Title: Day 7 of hepatic differentiation versus undifferentiated human Ff-I01 iPSCs (rows 1–547 of 4928)

Human Ff-I01 induced pluripotent stem cells were differentiated towards hepatocytes in 2D culture through definitive endoderm and then hepatic specification. Day 7 falls at the transition from definitive endoderm towards hepatic endoderm. Whole-cell proteomes are compared with those of the undifferentiated cells, and the medium differs between stages as the protocol requires.

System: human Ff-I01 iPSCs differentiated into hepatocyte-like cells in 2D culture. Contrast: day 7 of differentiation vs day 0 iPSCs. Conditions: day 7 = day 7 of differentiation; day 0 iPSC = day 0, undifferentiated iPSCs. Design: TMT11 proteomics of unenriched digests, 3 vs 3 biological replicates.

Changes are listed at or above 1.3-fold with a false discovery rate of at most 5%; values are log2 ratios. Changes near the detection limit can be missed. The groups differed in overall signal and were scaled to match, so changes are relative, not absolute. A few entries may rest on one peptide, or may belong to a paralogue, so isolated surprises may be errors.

Of 8439 proteins compared, 2426 were higher and 2502 lower in “day 7” than in “day 0 iPSC”.

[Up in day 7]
symbol	log2 fold change
CER1	+5.3
CCDC110	+5.3
LEFTY2	+5.3
DNMT3L	+5.0
S100A16	+5.0
BMP2	+5.0
SOAT1	+5.0
FZD5	+4.9
WFDC2	+4.9
NR0B1	+4.6
S100A14	+4.5
SCD5	+4.5
PORCN	+4.5
LEFTY1	+4.5
CST1	+4.5
ACOX3	+4.5
DIO3	+4.4
SPOCK3	+4.3
COLEC12	+4.2
CYP26A1	+4.1
CCKBR	+4.1
AHNAK	+4.1
SAMD11	+4.1
ZAP70	+4.1
DKK4	+4.0
SOX17	+4.0
H1-0	+4.0
YPEL2	+4.0
SERPINB9	+4.0
GLIPR2	+4.0
DHRS2	+3.9
CAPN6	+3.9
SLC7A5	+3.8
ARR3	+3.8
SERPINB11	+3.8
RAB17	+3.8
MYL4	+3.7
PAG1	+3.7
ACSL1	+3.7
SRPX	+3.6
SEMA3E	+3.6
KRT19	+3.6
PPIC	+3.6
CRIP1	+3.6
C6orf163	+3.5
ANXA2	+3.5
GSC	+3.5
EOMES	+3.5
GDF15	+3.5
KRT8	+3.5
CCDC175	+3.4
SERPINI1	+3.4
CBX8	+3.4
CLN8	+3.4
CTSV	+3.4
OTX2	+3.3
PRSS35	+3.3
SLC2A3	+3.3
ERVS71-1	+3.3
SLC39A7	+3.3
CYP1B1	+3.3
USP2	+3.2
SERPINE2	+3.2
SLC16A3	+3.2
EPSTI1	+3.2
SLC3A2	+3.2
PHLDA3	+3.2
DSC2	+3.2
P3H2	+3.2
PKP2	+3.2
MGST2	+3.2
ST8SIA4	+3.2
PLCXD3	+3.2
EPHX1	+3.1
NTN1	+3.1
JCAD	+3.1
TMCC3	+3.1
ARRB1	+3.1
NODAL	+3.1
ROR2	+3.1
BMPER	+3.1
GATA6	+3.1
HMGN2	+3.0
GPC3	+3.0
GATA3	+3.0
CD99	+3.0
RHOBTB3	+3.0
MEIS1	+3.0
KRT18	+3.0
P4HA2	+3.0
EHHADH	+3.0
ANGPTL2	+3.0
SEC61G	+3.0
LRIG3	+3.0
KIAA1324L	+2.9
IGFBP5	+2.9
HHEX	+2.9
PLXNA2	+2.9
ABCC4	+2.9
S100A10	+2.9
AGPAT3	+2.9
CHST3	+2.9
SACM1L	+2.9
EPT1	+2.9
CCDC141	+2.9
KLF8	+2.9
FMN2	+2.8
F3	+2.8
TSKU	+2.8
H2AX	+2.8
FZD4	+2.8
SHISA2	+2.8
GREM2	+2.8
PHC2	+2.8
SLC22A18	+2.8
SLCO2A1	+2.8
CROT	+2.8
BMP7	+2.7
SSR1	+2.7
DKK1	+2.7
SLC39A8	+2.7
ADIPOR1	+2.7
GMPR	+2.7
WLS	+2.7
PDLIM1	+2.7
LBP	+2.7
CPE	+2.6
CCDC167	+2.6
PRXL2A	+2.6
CYP27A1	+2.6
FST	+2.6
LMNA	+2.6
TMUB1	+2.6
ARHGEF15	+2.6
TMOD1	+2.6
PCDH10	+2.6
DSP	+2.6
VAMP8	+2.6
LIN54	+2.6
GJA1	+2.6
LAMB1	+2.6
CDH2	+2.6
PDZK1	+2.6
FRZB	+2.6
NEB	+2.6
SARAF	+2.6
ATP5IF1	+2.5
TMEM63A	+2.5
NOTCH2	+2.5
RAI1	+2.5
MANEA	+2.5
TUSC3	+2.5
HACD2	+2.5
PCDH7	+2.5
PRICKLE2	+2.5
MEST	+2.5
LEMD2	+2.5
EFCAB14	+2.5
SLC49A4	+2.5
STX3	+2.5
SGPL1	+2.5
SLC37A4	+2.5
EPHB3	+2.5
BCAP31	+2.5
GPC1	+2.4
ATL3	+2.4
SUN2	+2.4
GPC4	+2.4
PALM	+2.4
PLOD2	+2.4
GALNT10	+2.4
FAM184A	+2.4
MBOAT7	+2.4
STC1	+2.4
UNC93B1	+2.4
TBL2	+2.4
SYNM	+2.4
TMCO1	+2.4
ZBTB10	+2.4
DHRS7	+2.4
HMGN4	+2.4
RHBDD2	+2.4
MCC	+2.4
MCF2L2	+2.3
FN1	+2.3
FZD8	+2.3
ELOVL1	+2.3
TDRD7	+2.3
SEC62	+2.3
ANGPT1	+2.3
REEP6	+2.3
LRRC59	+2.3
MGAT5	+2.3
APOBEC3F	+2.3
ITGA5	+2.3
COL9A2	+2.3
CKM	+2.3
MYDGF	+2.3
MACROH2A2	+2.3
UBAC2	+2.3
TMEM43	+2.3
SLC22A3	+2.3
NPC2	+2.3
SMPD4	+2.3
GPATCH11	+2.3
S1PR3	+2.3
HAS2	+2.3
ALG5	+2.3
TMEM201	+2.3
GXYLT1	+2.3
PAQR7	+2.3
ENTPD7	+2.3
YIPF5	+2.3
PRSS23	+2.3
CRELD1	+2.2
PAX6	+2.2
RNF17	+2.2
SMPD1	+2.2
SUCO	+2.2
TRIQK	+2.2
C18orf32	+2.2
SLC35A3	+2.2
ZNF646	+2.2
NUDT4	+2.2
C2CD2	+2.2
TMEM68	+2.2
ABHD16A	+2.2
PIGN	+2.2
PCBP4	+2.2
COL22A1	+2.2
B4GAT1	+2.2
CST3	+2.2
ATL2	+2.2
SORCS1	+2.2
REST	+2.2
TNFRSF10C	+2.2
MANF	+2.2
POLD4	+2.2
PTPN5	+2.2
GPC6	+2.2
TMEM97	+2.2
VANGL1	+2.2
DENND2C	+2.2
SLC35F6	+2.2
AGPAT1	+2.2
TAPT1	+2.2
GPR39	+2.2
ZNF737	+2.2
RALB	+2.2
TCEA3	+2.2
CDKN1B	+2.2
LHX1	+2.2
EGFLAM	+2.2
DPY19L1	+2.2
LNP	+2.2
TMEM38B	+2.2
CA5B	+2.2
FKBP9	+2.2
LHFPL2	+2.2
CCDC71L	+2.1
TBX3	+2.1
MYORG	+2.1
DHCR24	+2.1
SLC36A1	+2.1
LMBR1	+2.1
B4GALT5	+2.1
EMC7	+2.1
MMGT1	+2.1
SPINT1	+2.1
BAD	+2.1
TMEM109	+2.1
GNG5	+2.1
TRMU	+2.1
STT3B	+2.1

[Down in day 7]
gene name	log2 fold change
SOX2	-6.9
TRIM22	-5.2
POU5F1	-5.1
THY1	-5.1
FGF2	-4.6
FBP1	-4.6
HSP90AB4P	-4.4
LRAT	-4.4
ATP1A2	-4.4
PYCARD	-4.4
UBE2L6	-4.4
PTPRZ1	-4.3
VAT1L	-4.2
SNCG	-4.0
LCK	-3.9
PMEL	-3.8
VSNL1	-3.8
DHFR	-3.7
MOCOS	-3.6
SFRP2	-3.6
MAP2	-3.5
SLC7A3	-3.4
DPPA4	-3.4
CAMKV	-3.4
RIN1	-3.4
SYN3	-3.3
SH3GL3	-3.3
ACBD7	-3.3
RRM2	-3.3
LGALS3BP	-3.3
BCAT1	-3.2
GAP43	-3.2
RPL22L1	-3.1
CKMT1A	-3.1
DPYSL2	-3.0
HPRT1	-3.0
TUBAL3	-3.0
UGP2	-3.0
APOL2	-2.9
LRIG1	-2.9
PTTG1	-2.9
CDCA7L	-2.9
TACC3	-2.9
SH3BGRL	-2.9
DPYSL3	-2.8
GNG4	-2.8
COTL1	-2.8
TTK	-2.8
MT1X	-2.8
FABP3	-2.8
LHPP	-2.8
NOVA2	-2.8
UCHL1	-2.8
SORCS2	-2.8
TUBA4A	-2.8
BUB1B	-2.7
NME2	-2.7
POLR3G	-2.7
GGCT	-2.7
DUT	-2.7
KIAA0101	-2.7
KPNA2	-2.7
SAMHD1	-2.7
ADD2	-2.7
PRPS2	-2.7
GFPT2	-2.6
HMGN5	-2.6
KRT7	-2.6
FKBP1B	-2.6
RRM1	-2.6
TMSB15B	-2.6
CADM2	-2.6
KIF11	-2.6
FHL1	-2.6
RFLNB	-2.6
METTL7A	-2.6
AKAP12	-2.5
EIF2AK4	-2.5
MAPRE2	-2.5
PLXDC2	-2.5
ALDOC	-2.5
DBI	-2.5
TNIK	-2.5
CORO2B	-2.5
PSAT1	-2.5
DLGAP5	-2.5
CRYM	-2.5
RND3	-2.4
TYMS	-2.4
HSPA2	-2.4
PAK1	-2.4
SELENBP1	-2.4
GPI	-2.4
PAICS	-2.4
GMNN	-2.4
CRABP1	-2.4
DUSP16	-2.4
RIMKLB	-2.4
FAH	-2.4
PRPS1	-2.4
TFAP4	-2.4
UBE2G1	-2.4
PPP1R1A	-2.4
PHGDH	-2.4
HOOK1	-2.4
LIG1	-2.4
SYN2	-2.3
TNKS1BP1	-2.3
FAM64A	-2.3
UBE2C	-2.3
ACY1	-2.3
ITPK1	-2.3
PEBP1	-2.3
ADSL	-2.3
FABP7	-2.3
PRTFDC1	-2.3
ERCC6L	-2.3
RAD51AP1	-2.3
NDRG2	-2.3
LDHB	-2.2
PTGR2	-2.2
ARPP19	-2.2
GSTM4	-2.2
ADSS2	-2.2
ISYNA1	-2.2
DYSF	-2.2
NBEA	-2.2
GSTT1	-2.2
BUB1	-2.2
CCNB1	-2.2
TTF2	-2.2
TBC1D4	-2.2
CAD	-2.2
CCNA2	-2.2
KIF15	-2.2
SMYD5	-2.2
NRD1	-2.2
SKA3	-2.2
MOB3B	-2.2
TK1	-2.2
SALL2	-2.2
LRRC20	-2.2
HIKESHI	-2.2
GART	-2.1
KCTD14	-2.1
CFDP1	-2.1
OSBPL1A	-2.1
HN1	-2.1
PPAT	-2.1
PFAS	-2.1
IPO9	-2.1
NAV1	-2.1
MTHFD1	-2.1
ADSS1	-2.1
DES	-2.1
CCDC88A	-2.1
IPO5	-2.1
ADISSP	-2.1
GSDMD	-2.1
CDC20	-2.1
ENOSF1	-2.1
TARS1	-2.1
PPM1B	-2.1
POLA2	-2.1
NCDN	-2.1
PBK	-2.1
CA14	-2.1
SNCB	-2.1
SULT1A1	-2.0
PYGM	-2.0
UBE2E2	-2.0
PLK1	-2.0
NCAPD2	-2.0
WDR62	-2.0
TCEAL2	-2.0
AKR1C1	-2.0
PRMT1	-2.0
TP53I3	-2.0
HMGCS1	-2.0
SORD	-2.0
NAA20	-2.0
MTR	-2.0
IMPACT	-2.0
PHYHD1	-2.0
INPP5B	-2.0
DPH6	-2.0
PSMG4	-2.0
ADA	-2.0
DNPH1	-2.0
SHMT1	-2.0
PPP1R14B	-2.0
EEF2K	-2.0
TANGO6	-2.0
AAMP	-2.0
ASMTL	-2.0
PAWR	-2.0
CHN1	-2.0
CUEDC2	-2.0
SKA2	-2.0
SIX4	-2.0
TBC1D15	-2.0
CCDC25	-2.0
QSER1	-2.0
MFGE8	-2.0
PGD	-2.0
SPC24	-2.0
TIPIN	-2.0
CNOT8	-2.0
AS3MT	-1.9
NIBAN2	-1.9
QTRT1	-1.9
TDRP	-1.9
TTC9	-1.9
NUF2	-1.9
SMPDL3B	-1.9
HSPBP1	-1.9
HYPK	-1.9
SEPT3	-1.9
ZWILCH	-1.9
FANCI	-1.9
REXO2	-1.9
ACACA	-1.9
PAFAH1B3	-1.9
PSME2	-1.9
DNA2	-1.9
ACOT7	-1.9
SYN1	-1.9
SOX13	-1.9
YWHAB	-1.9
HSPB11	-1.9
BDH2	-1.9
NACA	-1.9
OBI1	-1.9
AASS	-1.9
TBCD	-1.9
SEMA6A	-1.9
SAAL1	-1.9
SACS	-1.9
TARBP1	-1.9
PLS3	-1.9
PANK1	-1.9
SULT1A3	-1.9
UBE2E1	-1.9
RBPMS	-1.9
MID1IP1	-1.9
CENPF	-1.9
GNE	-1.9
NASP	-1.9
CDC25C	-1.9
USP9X	-1.8
PASK	-1.8
ACAT2	-1.8
ECT2	-1.8
STK4	-1.8
RMI2	-1.8
SEPHS1	-1.8
PRIM2	-1.8
CORO1A	-1.8
MAP2K6	-1.8
CCNB2	-1.8
BID	-1.8
F5H1R7	-1.8
FANCD2	-1.8
TATDN1	-1.8
CSE1L	-1.8
MDH1	-1.8
CEP43	-1.8
CHEK2	-1.8
SLC7A1	-1.8
EIF4EBP2	-1.8
CHAC2	-1.8
IPO4	-1.8
FOXO1	-1.8

The pluripotency proteins SOX2, POU5F1 and DPPA4 drop sharply. Endoderm-associated CER1, LEFTY1, LEFTY2 and SOX17 remain high. Several neural-associated proteins expressed in the stem cells also fall, including MAP2, SYN3 and VSNL1.